## Proteins co-purifying with FLAG-tagged SpCas9 EAAE mutant in human HEK293T cells

HEK293T cells were transfected with a FLAG-tagged Streptococcus pyogenes Cas9 mutant or with an empty FLAG vector, and anti-FLAG immunoprecipitates were compared. In this mutant, the motif through which the study proposes Keap1 recognises Cas9 is altered to EAAE. Keap1 is the substrate adaptor of a CUL3 ubiquitin ligase and marks bound proteins for degradation, so the mutant is expected to escape this recognition.

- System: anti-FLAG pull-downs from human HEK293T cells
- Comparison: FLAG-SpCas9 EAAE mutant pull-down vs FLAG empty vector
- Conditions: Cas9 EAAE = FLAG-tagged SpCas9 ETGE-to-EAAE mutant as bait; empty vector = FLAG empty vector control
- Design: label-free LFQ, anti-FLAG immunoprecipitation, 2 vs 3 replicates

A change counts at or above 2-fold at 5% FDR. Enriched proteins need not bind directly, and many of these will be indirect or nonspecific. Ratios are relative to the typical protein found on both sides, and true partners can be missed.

Of 678 proteins tested, 209 were enriched.

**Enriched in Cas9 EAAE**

| Gene | Accession | Name | Fold change | Replicates agreeing |
| --- | --- | --- | --- | --- |
| RCN2 | Q14257 | Reticulocalbin-2 | 39× | 2/2 |
| HSP90AA1 | P07900 | Heat shock protein HSP 90-alpha | 30× | 2/2 |
| DHX30 | Q7L2E3 | ATP-dependent RNA helicase DHX30 | 26× | 2/2 |
| HSPA8 | P11142 | Heat shock cognate 71 kDa protein | 22× | 2/2 |
| HSP90AB1 | P08238 | Heat shock protein HSP 90-beta | 21× | 2/2 |
| PTGES3 | Q15185 | Prostaglandin E synthase 3 | 18× | 2/2 |
| HSPA1B/HSPA1A | P0DMV9 | Heat shock 70 kDa protein 1B | 17× | 2/2 |
| RPLP1 | P05386 | Large ribosomal subunit protein P1 | 11× | 2/2 |
| NOP2 | P46087 | 28S rRNA (cytosine(4447)-C(5))-methyltransferase | 9.1× | 2/2 |
| RPL30 | P62888 | Large ribosomal subunit protein eL30 | 8.7× | 2/2 |
| RPL13A/RPL13AP3 | P40429 | Large ribosomal subunit protein uL13 | 8.7× | 2/2 |
| UBA52/RPS27A/UBB/… | P62987 | Ubiquitin-ribosomal protein eL40 fusion protein | 8.7× | 2/2 |
| GRWD1 | Q9BQ67 | Glutamate-rich WD repeat-containing protein 1 | 8.7× | 2/2 |
| RPL28 | P46779 | Large ribosomal subunit protein eL28 | 8.5× | 2/2 |
| RPL18A | Q02543 | Large ribosomal subunit protein eL20 | 8.3× | 2/2 |
| RPL4 | P36578 | Large ribosomal subunit protein uL4 | 8.1× | 2/2 |
| RBM28 | Q9NW13 | RNA-binding protein 28 | 8× | 2/2 |
| RRS1 | Q15050 | Ribosome biogenesis regulatory protein homolog | 7.8× | 2/2 |
| RPL9 | P32969 | Large ribosomal subunit protein uL6 | 7.7× | 2/2 |
| RPL14 | P50914 | Large ribosomal subunit protein eL14 | 7.6× | 2/2 |
| RPL7A | P62424 | Large ribosomal subunit protein eL8 | 7.4× | 2/2 |
| RPLP2 | P05387 | Large ribosomal subunit protein P2 | 7.1× | 2/2 |
| RPL15 | P61313 | Large ribosomal subunit protein eL15 | 7.1× | 2/2 |
| POLRMT | O00411 | DNA-directed RNA polymerase, mitochondrial | 7× | 2/2 |
| RPL3 | P39023 | Large ribosomal subunit protein uL3 | 7× | 2/2 |
| GNL3 | Q9BVP2 | Guanine nucleotide-binding protein-like 3 | 7× | 2/2 |
| RPL11 | P62913 | Large ribosomal subunit protein uL5 | 6.9× | 2/2 |
| RPL13 | P26373 | Large ribosomal subunit protein eL13 | 6.8× | 2/2 |
| RPL27A | P46776 | Large ribosomal subunit protein uL15 | 6.8× | 2/2 |
| EMD | P50402 | Emerin | 6.8× | 2/2 |
| RPLP0/RPLP0P6 | P05388 | Large ribosomal subunit protein uL10 | 6.7× | 2/2 |
| RPL32 | P62910 | Large ribosomal subunit protein eL32 | 6.5× | 2/2 |
| RPL6 | Q02878 | Large ribosomal subunit protein eL6 | 6.4× | 2/2 |
| DDB1 | Q16531 | DNA damage-binding protein 1 | 6.4× | 2/2 |
| DHX37 | Q8IY37 | Probable ATP-dependent RNA helicase DHX37 | 6.3× | 2/2 |
| RPL19 | P84098 | Large ribosomal subunit protein eL19 | 6.3× | 2/2 |
| TUBA1C | Q9BQE3 | Tubulin alpha-1C chain | 6× | 2/2 |
| TRMT1L | Q7Z2T5 | tRNA (guanine(27)-N(2))-dimethyltransferase | 6× | 2/2 |
| RPL5 | P46777 | Large ribosomal subunit protein uL18 | 6× | 2/2 |
| RPL12 | P30050 | Large ribosomal subunit protein uL11 | 6× | 2/2 |
| RPL27 | P61353 | Large ribosomal subunit protein eL27 | 5.9× | 2/2 |
| RPL17 | P18621 | Large ribosomal subunit protein uL22 | 5.8× | 2/2 |
| RPL21 | P46778 | Large ribosomal subunit protein eL21 | 5.7× | 2/2 |
| DHX57 | Q6P158 | Putative ATP-dependent RNA helicase DHX57 | 5.6× | 2/2 |
| DDX27 | Q96GQ7 | Probable ATP-dependent RNA helicase DDX27 | 5.6× | 2/2 |
| TUBB2A | Q13885 | Tubulin beta-2A chain | 5.6× | 2/2 |
| RUVBL1 | Q9Y265 | RuvB-like 1 | 5.5× | 2/2 |
| RPS24 | P62847 | Small ribosomal subunit protein eS24 | 5.5× | 2/2 |
| PPAN | Q9NQ55 | Suppressor of SWI4 1 homolog | 5.5× | 2/2 |
| RPL10A | P62906 | Large ribosomal subunit protein uL1 | 5.5× | 2/2 |
| NOC3L | Q8WTT2 | Nucleolar complex protein 3 homolog | 5.4× | 2/2 |
| IGF2BP1 | Q9NZI8 | Insulin-like growth factor 2 mRNA-binding protein 1 | 5.4× | 2/2 |
| RPL7 | P18124 | Large ribosomal subunit protein uL30 | 5.3× | 2/2 |
| RPL18 | Q07020 | Large ribosomal subunit protein eL18 | 5.3× | 2/2 |
| NVL | O15381 | Nuclear valosin-containing protein-like | 5.3× | 2/2 |
| TUBB4B | P68371 | Tubulin beta-4B chain | 5.3× | 2/2 |
| YBX3 | P16989 | Y-box-binding protein 3 | 5.2× | 2/2 |
| RPL8 | P62917 | Large ribosomal subunit protein uL2 | 5.1× | 2/2 |
| DDX24 | Q9GZR7 | ATP-dependent RNA helicase DDX24 | 5× | 2/2 |
| RPL35A | P18077 | Large ribosomal subunit protein eL33 | 4.9× | 2/2 |
| FTSJ3 | Q8IY81 | pre-rRNA 2'-O-ribose RNA methyltransferase FTSJ3 | 4.9× | 2/2 |
| GTPBP4 | Q9BZE4 | GTP-binding protein 4 | 4.9× | 2/2 |
| ZC3HAV1 | Q7Z2W4 | Zinc finger CCCH-type antiviral protein 1 | 4.9× | 2/2 |
| RPL10 | P27635 | Large ribosomal subunit protein uL16 | 4.9× | 2/2 |
| RPS8 | P62241 | Small ribosomal subunit protein eS8 | 4.8× | 2/2 |
| RPS23 | P62266 | Small ribosomal subunit protein uS12 | 4.8× | 2/2 |
| YBX1 | P67809 | Y-box-binding protein 1 | 4.8× | 2/2 |
| RPS3A | P61247 | Small ribosomal subunit protein eS1 | 4.8× | 2/2 |
| RUVBL2 | Q9Y230 | RuvB-like 2 | 4.7× | 2/2 |
| TUBB | P07437 | Tubulin beta chain | 4.7× | 2/2 |
| DNAJA3 | Q96EY1 | DnaJ homolog subfamily A member 3, mitochondrial | 4.7× | 2/2 |
| RPS6 | P62753 | Small ribosomal subunit protein eS6 | 4.7× | 2/2 |
| RRP1B | Q14684 | Ribosomal RNA processing protein 1 homolog B | 4.6× | 2/2 |
| RPL24 | P83731 | Large ribosomal subunit protein eL24 | 4.6× | 2/2 |
| RPL22 | P35268 | Large ribosomal subunit protein eL22 | 4.5× | 2/2 |
| RPL26L1/RPL26 | Q9UNX3 | Ribosomal protein uL24-like | 4.5× | 2/2 |
| RPS13 | P62277 | Small ribosomal subunit protein uS15 | 4.4× | 2/2 |
| CAPRIN1 | Q14444 | Caprin-1 | 4.4× | 2/2 |
| RPS26/RPS26P11 | P62854 | Small ribosomal subunit protein eS26 | 4.4× | 2/2 |
| RPS12 | P25398 | Small ribosomal subunit protein eS12 | 4.4× | 2/2 |
| RPS17 | P08708 | Small ribosomal subunit protein eS17 | 4.3× | 2/2 |
| POP1 | Q99575 | Ribonucleases P/MRP protein subunit POP1 | 4.3× | 2/2 |
| RPS4X | P62701 | Small ribosomal subunit protein eS4, X isoform | 4.3× | 2/2 |
| RPL23A | P62750 | Large ribosomal subunit protein uL23 | 4.3× | 2/2 |
| RPL36 | Q9Y3U8 | Large ribosomal subunit protein eL36 | 4.2× | 2/2 |
| DNAJA1 | P31689 | DnaJ homolog subfamily A member 1 | 4.1× | 2/2 |
| RPS9 | P46781 | Small ribosomal subunit protein uS4 | 4.1× | 2/2 |
| EIF4A1 | P60842 | Eukaryotic initiation factor 4A-I | 4× | 2/2 |
| RPL31 | P62899 | Large ribosomal subunit protein eL31 | 4× | 2/2 |
| RRP12 | Q5JTH9 | RRP12-like protein | 3.9× | 2/2 |
| NIFK | Q9BYG3 | MKI67 FHA domain-interacting nucleolar phosphoprotein | 3.9× | 2/2 |
| PPP6C | O00743 | Serine/threonine-protein phosphatase 6 catalytic subunit | 3.8× | 2/2 |
| SLC25A5 | P05141 | ADP/ATP translocase 2 | 3.8× | 2/2 |
| DNAJA2 | O60884 | DnaJ homolog subfamily A member 2 | 3.7× | 2/2 |
| H1-10 | Q92522 | Histone H1.10 | 3.7× | 2/2 |
| RPS19 | P39019 | Small ribosomal subunit protein eS19 | 3.7× | 2/2 |
| RSL1D1 | O76021 | Ribosomal L1 domain-containing protein 1 | 3.7× | 2/2 |
| MRM3 | Q9HC36 | rRNA methyltransferase 3, mitochondrial | 3.7× | 2/2 |
| EBNA1BP2 | Q99848 | Probable rRNA-processing protein EBP2 | 3.7× | 2/2 |
| LYAR | Q9NX58 | Cell growth-regulating nucleolar protein | 3.6× | 2/2 |
| GTF3C3 | Q9Y5Q9 | General transcription factor 3C polypeptide 3 | 3.6× | 2/2 |
| RPS15A | P62244 | Small ribosomal subunit protein uS8 | 3.6× | 2/2 |
| RPS15 | P62841 | Small ribosomal subunit protein uS19 | 3.5× | 2/2 |
| RPS5 | P46782 | Small ribosomal subunit protein uS7 | 3.5× | 2/2 |
| RPS3 | P23396 | Small ribosomal subunit protein uS3 | 3.5× | 2/2 |
| RPS10/RPS10P5 | P46783 | Small ribosomal subunit protein eS10 | 3.4× | 2/2 |
| RPS7 | P62081 | Small ribosomal subunit protein eS7 | 3.4× | 2/2 |
| AFG2A | Q8NB90 | ATPase family gene 2 protein homolog A | 3.4× | 2/2 |
| LARP1 | Q6PKG0 | La-related protein 1 | 3.3× | 2/2 |
| NAT10 | Q9H0A0 | RNA cytidine acetyltransferase | 3.3× | 2/2 |
| DDX18 | Q9NVP1 | ATP-dependent RNA helicase DDX18 | 3.2× | 2/2 |
| RPS16 | P62249 | Small ribosomal subunit protein uS9 | 3.2× | 2/2 |
| SYNCRIP | O60506 | Heterogeneous nuclear ribonucleoprotein Q | 3.2× | 2/2 |
| BOP1 | Q14137 | Ribosome biogenesis protein BOP1 | 3.2× | 2/2 |
| EIF6 | P56537 | Eukaryotic translation initiation factor 6 | 3.1× | 2/2 |
| RPS2 | P15880 | Small ribosomal subunit protein uS5 | 3.1× | 2/2 |
| ILF2 | Q12905 | Interleukin enhancer-binding factor 2 | 3.1× | 2/2 |
| RPS14 | P62263 | Small ribosomal subunit protein uS11 | 3.1× | 2/2 |
| RPL23 | P62829 | Large ribosomal subunit protein uL14 | 3.1× | 2/2 |
| RPS11 | P62280 | Small ribosomal subunit protein uS17 | 3× | 2/2 |
| DDX10 | Q13206 | Probable ATP-dependent RNA helicase DDX10 | 3× | 2/2 |
| ATP5F1C | P36542 | ATP synthase F(1) complex subunit gamma, mitochondrial | 3× | 2/2 |
| MYBBP1A | Q9BQG0 | Myb-binding protein 1A | 2.9× | 2/2 |
| HNRNPA0 | Q13151 | Heterogeneous nuclear ribonucleoprotein A0 | 2.9× | 2/2 |
| BRIX1 | Q8TDN6 | Ribosome biogenesis protein BRX1 homolog | 2.9× | 2/2 |
| SLC25A6 | P12236 | ADP/ATP translocase 3 | 2.9× | 2/2 |
| SLC25A13 | Q9UJS0 | Electrogenic aspartate/glutamate antiporter SLC25A13, mitochondrial | 2.9× | 2/2 |
| FBL | P22087 | rRNA 2'-O-methyltransferase fibrillarin | 2.9× | 2/2 |
| HNRNPA1L3 | A0A2R8Y4L2 | Heterogeneous nuclear ribonucleoprotein A1-like 3 | 2.8× | 2/2 |
| HNRNPR | O43390 | Heterogeneous nuclear ribonucleoprotein R | 2.8× | 2/2 |
| NAP1L1 | P55209 | Nucleosome assembly protein 1-like 1 | 2.8× | 2/2 |
| RPS25 | P62851 | Small ribosomal subunit protein eS25 | 2.8× | 2/2 |
| AIFM1 | O95831 | Apoptosis-inducing factor 1, mitochondrial | 2.8× | 2/2 |
| RPS27 | P42677 | Small ribosomal subunit protein eS27 | 2.8× | 2/2 |
| HNRNPF | P52597 | Heterogeneous nuclear ribonucleoprotein F | 2.7× | 2/2 |
| DDX56 | Q9NY93 | Probable ATP-dependent RNA helicase DDX56 | 2.7× | 2/2 |
| HNRNPM | P52272 | Heterogeneous nuclear ribonucleoprotein M | 2.7× | 2/2 |
| ATAD3A | Q9NVI7 | ATPase family AAA domain-containing protein 3A | 2.7× | 2/2 |
| GNL2 | Q13823 | Nucleolar GTP-binding protein 2 | 2.6× | 2/2 |
| EXOSC9 | Q06265 | Exosome complex component RRP45 | 2.6× | 2/2 |
| H1-2 | P16403 | Histone H1.2 | 2.6× | 2/2 |
| DHX9 | Q08211 | ATP-dependent RNA helicase A | 2.6× | 2/2 |
| NPM1 | P06748 | Nucleophosmin | 2.5× | 2/2 |
| WDR36 | Q8NI36 | WD repeat-containing protein 36 | 2.5× | 2/2 |
| SRSF5 | Q13243 | Serine/arginine-rich splicing factor 5 | 2.5× | 2/2 |
| TRMT6 | Q9UJA5 | tRNA (adenine(58)-N(1))-methyltransferase non-catalytic subunit TRM6 | 2.5× | 2/2 |
| G3BP2 | Q9UN86 | Ras GTPase-activating protein-binding protein 2 | 2.5× | 2/2 |
| HACD3 | Q9P035 | Very-long-chain (3R)-3-hydroxyacyl-CoA dehydratase 3 | 2.5× | 2/2 |
| RRP15 | Q9Y3B9 | RRP15-like protein | 2.4× | 2/2 |
| TRIM28 | Q13263 | Transcription intermediary factor 1-beta | 2.4× | 2/2 |
| ILF3 | Q12906 | Interleukin enhancer-binding factor 3 | 2.4× | 2/2 |
| HNRNPU | Q00839 | Heterogeneous nuclear ribonucleoprotein U | 2.4× | 2/2 |
| GPATCH4 | Q5T3I0 | G patch domain-containing protein 4 | 2.4× | 2/2 |
| MRPS22 | P82650 | Small ribosomal subunit protein mS22 | 2.4× | 2/2 |
| HSPH1 | Q92598 | Heat shock protein 105 kDa | 2.4× | 2/2 |
| MRPS18B | Q9Y676 | Small ribosomal subunit protein mS40 | 2.3× | 2/2 |
| RPL37A | P61513 | Large ribosomal subunit protein eL43 | 2.3× | 2/2 |
| TUFM | P49411 | Elongation factor Tu, mitochondrial | 2.3× | 2/2 |
| BMS1 | Q14692 | Ribosome biogenesis protein BMS1 homolog | 2.3× | 2/2 |
| EXOSC8 | Q96B26 | Exosome complex component RRP43 | 2.3× | 2/2 |
| STAU1 | O95793 | Double-stranded RNA-binding protein Staufen homolog 1 | 2.3× | 2/2 |
| DDX54 | Q8TDD1 | ATP-dependent RNA helicase DDX54 | 2.3× | 2/2 |
| RPS18 | P62269 | Small ribosomal subunit protein uS13 | 2.3× | 2/2 |
| HSPA9 | P38646 | Stress-70 protein, mitochondrial | 2.2× | 2/2 |
| NOP58 | Q9Y2X3 | Nucleolar protein 58 | 2.2× | 2/2 |
| EXOSC4 | Q9NPD3 | Exosome complex component RRP41 | 2.2× | 2/2 |
| DDX21 | Q9NR30 | Nucleolar RNA helicase 2 | 2.2× | 2/2 |
| PSMC4 | P43686 | 26S proteasome regulatory subunit 6B | 2.2× | 2/2 |
| CIRBP | Q14011 | Cold-inducible RNA-binding protein | 2.2× | 2/2 |
| FAU | P62861 | Ubiquitin-like FUBI-ribosomal protein eS30 fusion protein | 2.2× | 2/2 |
| RRP1 | P56182 | Ribosomal RNA processing protein 1 homolog A | 2.2× | 2/2 |
| EXOSC6 | Q5RKV6 | Exosome complex component MTR3 | 2.1× | 2/2 |
| RPS20 | P60866 | Small ribosomal subunit protein uS10 | 2.1× | 2/2 |
| NCL | P19338 | Nucleolin | 2.1× | 2/2 |
| IRS4 | O14654 | Insulin receptor substrate 4 | 2.1× | 2/2 |
| LTV1 | Q96GA3 | Protein LTV1 homolog | 2.1× | 2/2 |
| PABPC1 | P11940 | Polyadenylate-binding protein 1 | 2× | 2/2 |
| RRBP1 | Q9P2E9 | Ribosome-binding protein 1 | 2× | 2/2 |
| RPL35 | P42766 | Large ribosomal subunit protein uL29 | 2× | 2/2 |
| GNL3L | Q9NVN8 | Guanine nucleotide-binding protein-like 3-like protein | 2× | 2/2 |

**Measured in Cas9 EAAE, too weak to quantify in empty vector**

| Gene name | Accession | Protein name | Replicates detected |
| --- | --- | --- | --- |
| PPP6R3 | Q5H9R7 | Serine/threonine-protein phosphatase 6 regulatory subunit 3 | 2/2 |
| ARGLU1 | Q9NWB6 | Arginine and glutamate-rich protein 1 | 2/2 |
| TUBA1B/TUBA4A | P68363 | Tubulin alpha-1B chain | 2/2 |
| PWP1 | Q13610 | Periodic tryptophan protein 1 homolog | 2/2 |
| IPO7 | O95373 | Importin-7 | 2/2 |
| RPL7L1 | Q6DKI1 | Ribosomal protein uL30-like | 2/2 |
| CHLSN | Q9BRJ6 | Protein cholesin | 2/2 |
| DNAJB6 | O75190 | DnaJ homolog subfamily B member 6 | 2/2 |
| CDC45 | O75419 | Cell division control protein 45 homolog | 2/2 |
| PPP5C | P53041 | Serine/threonine-protein phosphatase 5 | 2/2 |
| PRKAR1A | P10644 | cAMP-dependent protein kinase type I-alpha regulatory subunit | 2/2 |
| PPM1G | O15355 | Protein phosphatase 1G | 2/2 |
| GTF3C4 | Q9UKN8 | General transcription factor 3C polypeptide 4 | 2/2 |
| C8orf33 | Q9H7E9 | UPF0488 protein C8orf33 | 2/2 |
| CALU | O43852 | Calumenin | 2/2 |
| DDX31 | Q9H8H2 | ATP-dependent DNA helicase DDX31 | 2/2 |
| HAX1 | O00165 | HCLS1-associated protein X-1 | 2/2 |
| DPM1 | O60762 | Dolichol-phosphate mannosyltransferase subunit 1 | 2/2 |
| PPP6R1 | Q9UPN7 | Serine/threonine-protein phosphatase 6 regulatory subunit 1 | 2/2 |
| SNRPA | P09012 | U1 small nuclear ribonucleoprotein A | 2/2 |
| EXOSC3 | Q9NQT5 | Exosome complex component RRP40 | 2/2 |
| RPL36AL/RPL36A | Q969Q0 | Ribosomal protein eL42-like | 2/2 |
| SURF6 | O75683 | Surfeit locus protein 6 | 2/2 |
| IQGAP2 | Q13576 | Ras GTPase-activating-like protein IQGAP2 | 2/2 |
| PABPC4 | Q13310 | Polyadenylate-binding protein 4 | 2/2 |
| RPAP3 | Q9H6T3 | RNA polymerase II-associated protein 3 | 2/2 |
| RPN1 | P04843 | Dolichyl-diphosphooligosaccharide--protein glycosyltransferase subunit 1 | 2/2 |
| NOC2L | Q9Y3T9 | Nucleolar complex protein 2 homolog | 2/2 |
| MRPS23 | Q9Y3D9 | Small ribosomal subunit protein mS23 | 2/2 |

The molecular chaperones HSP90AA1, HSP90AB1, HSPA8 and HSPA1A/B rank among the most enriched proteins, together with the HSP90 co-chaperone PTGES3. Alongside them sit large ribosomal subunit proteins and nucleolar rRNA-processing factors, which may be bridged to Cas9 through RNA. The bait itself does not appear, because only human sequences were searched.